## ywhaq (14-3-3 protein theta) in Xenopus tropicalis

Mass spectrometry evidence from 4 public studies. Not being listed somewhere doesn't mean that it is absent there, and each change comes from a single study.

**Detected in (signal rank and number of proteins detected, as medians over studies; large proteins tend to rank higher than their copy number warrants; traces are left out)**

• toe tip with claw; rank 89 of 2100 (1 study)
• embryo; rank 110 of 1900 (1 study)
• toe tip; rank 160 of 2300 (1 study)
• stratum corneum; rank 80 of 290 (1 study)
• back skin; rank 260 of 2100 (1 study)

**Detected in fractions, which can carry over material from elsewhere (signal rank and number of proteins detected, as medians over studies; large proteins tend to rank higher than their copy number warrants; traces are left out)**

• skin, stratum corneum; rank 56 of 1200 (1 study)

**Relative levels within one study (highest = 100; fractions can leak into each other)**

• toe tip with claw 100, toe tip 63, back skin 41

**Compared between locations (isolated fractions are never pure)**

• clawed inner toe tips vs back skin — Xenopus tropicalis — 2.2× higher (n=3)